## Proteins photo-crosslinked by an alkyne lithocholic acid probe in Salmonella Typhimurium 14028s

Lithocholic acid is a secondary bile acid that gut bacteria make from chenodeoxycholic acid. Salmonella Typhimurium grown under SPI-1-inducing high-salt conditions was incubated with alk-X-LCA, a lithocholic acid analogue carrying a photoreactive group and an alkyne handle. Bacteria were then either UV-irradiated to crosslink the probe to neighbouring proteins or left unirradiated. Labelled proteins were clicked to biotin and enriched on NeutrAvidin beads, so the comparison isolates crosslinking-dependent capture.

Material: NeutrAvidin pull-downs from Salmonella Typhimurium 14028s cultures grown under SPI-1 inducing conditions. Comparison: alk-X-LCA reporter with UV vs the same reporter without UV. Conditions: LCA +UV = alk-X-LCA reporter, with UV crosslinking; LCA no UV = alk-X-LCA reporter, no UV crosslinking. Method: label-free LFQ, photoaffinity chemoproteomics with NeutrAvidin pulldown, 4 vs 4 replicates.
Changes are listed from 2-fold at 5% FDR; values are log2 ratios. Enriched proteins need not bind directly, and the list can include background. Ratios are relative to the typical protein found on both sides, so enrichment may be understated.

Of 349 proteins tested, 59 were enriched.

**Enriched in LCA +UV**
Putative periplasmic protein (ydgA) [A0A0F6B160]: +8.6, 4/4 agree; Needle complex major subunit (prgI) [A0A0F6B5U1]: +6.6, 4/4 agree; Protein phosphatase CheZ (cheZ) [A0A0F6B2P8]: +5.7, 4/4 agree; Flagellin (fljB) [A0A0F6B5G4]: +5.3, 4/4 agree; Flagellin (fliC) [A0A0F6B2U2]: +5.2, 4/4 agree; Needle length control protein (invJ) [A0A0F6B5V9]: +5.1, 4/4 agree; Putative inner membrane protein (yqjD) [A0A0F6B716]: +4.5, 4/4 agree; Flagellar hook-associated protein 1 (flgK) [A0A0F6B018]: +4.4, 4/4 agree; Flagellar hook-associated protein 2 (fliD) [A0A0F6B2U4]: +4.1, 4/4 agree; Needle complex minor subunit (prgJ) [A0A0F6B5U0]: +4.0, 4/4 agree; Maltoporin (lamB) [A0A0F6BA74]: +3.5, 4/4 agree; SPI-1 type 3 secretion system translocon protein SctB (sctB1) [D0ZV21]: +3.3, 4/4 agree; Needle complex outer membrane lipoprotein (invH) [A0A0F6B5W7]: +3.3, 4/4 agree; Cell division protein FtsZ (ftsZ) [A0A0F6AWS5]: +3.2, 4/4 agree; Flagellar basal-body rod protein FlgG (flgG) [A0A0F6B014]: +3.2, 4/4 agree; Glycine betaine transporter membrane protein (proW) [A0A0F6B5L7]: +3.1, 4/4 agree; C4-dicarboxylate transport protein (dctA) [A0A0F6B891]: +3.0, 4/4 agree; Flagellar hook-associated protein FlgL (flgL) [A0A0F6B019]: +3.0, 4/4 agree; Peptidyl-prolyl cis-trans isomerase (fkpA) [A0A0F6B7Q0]: +2.9, 4/4 agree; Needle complex export protein (orgB) [A0A0F6B5T8]: +2.9, 4/4 agree; 50S ribosomal protein L27 (rpmA) [A0A0F6B789]: +2.9, 4/4 agree; Flagellar hook-length control protein (fliK) [A0A0F6B2V9]: +2.6, 4/4 agree; Translocation machinery component (sipB) [A0A0F6B5V2]: +2.5, 4/4 agree; Putative glycosyl hydrolase (STM14_1881) [A0A0F6B1H0]: +2.4, 3/3 agree; Needle complex export protein (invA) [A0A0F6B5W3]: +2.4, 4/4 agree.
50S ribosomal protein L7/L12 (rplL) [A0A0F6B9Y3]: +2.4, 4/4 agree; Basal-body rod modification protein FlgD (flgD) [A0A0F6B011]: +2.4, 4/4 agree; Putative regulatory protein (yieP) [A0A0F6B959]: +2.3, 4/4 agree; Methyl accepting chemotaxis protein II (cheM) [A0A0F6B2Q2]: +2.3, 4/4 agree; Flagellar hook protein FlgE (flgE) [A0A0F6B012]: +2.2, 4/4 agree; HTH-type transcriptional regulator MalT (malT) [A0A0F6B7X6]: +1.9, 4/4 agree; Undecaprenyl-phosphate 4-deoxy-4-formamido-L-arabinose transferase (pmrF) [A0A0F6B435]: +1.8, 4/4 agree; Lipid A 1-diphosphate synthase (yeiU) [A0A0F6B3T7]: +1.7, 4/4 agree; UDP-glucose 6-dehydrogenase (udg) [A0A0F6B3C9]: +1.7, 2/2 agree; Putative cytoplasmic protein (yciE) [A0A0F6B222]: +1.6, 4/4 agree; Oxygen-regulated invasion protein OrgA (orgA) [D0ZV07]: +1.5, 4/4 agree; Mannose-specific enzyme IIC (manY) [A0A0F6B2D8]: +1.4, 4/4 agree; Membrane protein insertase YidC (yidC) [A0A0F6B912]: +1.4, 4/4 agree; Surface presentation of antigens protein SpaO (spaO) [A0A0F6B5V8]: +1.3, 4/4 agree; 2-hydroxy-3-oxopropionate reductase (garR) [A0A0F6B734]: +1.3, 3/3 agree; Outer membrane porin protein OmpD (ompD) [D0ZXQ1]: +1.3, 4/4 agree; Secretion chaperone (sicA) [A0A0F6B5V3]: +1.3, 4/4 agree; Cytochrome d terminal oxidase polypeptide subunit II (cydB) [A0A0F6AYP3]: +1.3, 4/4 agree; Cytochrome d terminal oxidase polypeptide subunit I (cydA) [A0A0F6AYP2]: +1.2, 4/4 agree; Nitrate/nitrite transporter (narK) [A0A0F6B259]: +1.1, 3/3 agree; Acyl carrier protein (acpP) [A0A0F6B032]: +1.1, 4/4 agree; Anaerobic C4-dicarboxylate transporter (dcuB) [A0A0F6BAG1]: +1.1, 2/2 agree; Malate dehydrogenase (mdh) [A0A0F6B7F0]: +1.0, 4/4 agree.

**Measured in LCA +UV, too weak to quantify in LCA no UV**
Outer membrane protein W (ompW) [A0A0F6B224]: 4/4 replicates; ATP synthase subunit c (atpE) [A0A0F6B940]: 4/4 replicates; Flagellar basal-body rod protein FlgC (flgC) [A0A0F6B010]: 4/4 replicates; Putative integral membrane protein (yggT) [A0A0F6B6K4]: 4/4 replicates; Protein-export membrane protein SecF (secF) [A0A0F6AXN1]: 4/4 replicates; Succinate dehydrogenase cytochrome b556 subunit (sdhC) [A0A0F6AYN2]: 4/4 replicates; Cell division protein ZapB (yiiU) [A0A0F6B9S0]: 4/4 replicates; Flagellar basal body rod protein FlgB (flgB) [A0A0F6B009]: 4/4 replicates; Cytochrome d ubiquinol oxidase subunit III (yhcB) [A0A0F6B7D8]: 4/4 replicates; Sec-independent protein translocase protein TatB (tatB) [A0A0F6B9E1]: 4/4 replicates; Protein translocase subunit SecY (secY) [A0A0F6B7L6]: 4/4 replicates.

The putative periplasmic protein YdgA and the T3SS needle subunit PrgI show the strongest UV dependence. Both flagellins (FliC, FljB), hook and rod components (FlgB, FlgC, FlgD, FlgG, FlgK, FlgL, FliD) and the chemotaxis proteins CheZ and CheM follow. Membrane proteins are well represented, including the Sec translocon (SecY, SecF), TatB, the porins OmpD, OmpW and LamB, and respiratory subunits, consistent with a hydrophobic bile acid partitioning into membranes.